## 5574980 – 26S protease regulatory subunit 6a, Aedes aegypti

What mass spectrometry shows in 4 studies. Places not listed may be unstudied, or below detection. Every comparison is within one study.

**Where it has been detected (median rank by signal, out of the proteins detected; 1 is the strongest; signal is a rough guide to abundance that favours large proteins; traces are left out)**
• embryo (Aedes aegypti with Wolbachia pipientis) [no. 160 of 1000 (1 study)]
• testis (Aedes aegypti with Wolbachia pipientis) [no. 390 of 2400 (1 study)]
• Aag-2 cells [no. 410 of 1400 (1 study)]
• Aag-2 cells (Aedes aegypti with Chikungunya virus) [no. 400 of 1300 (1 study)]
• midgut [no. 820 of 2900 (1 study)]
• larva [no. 590 of 860 (1 study)]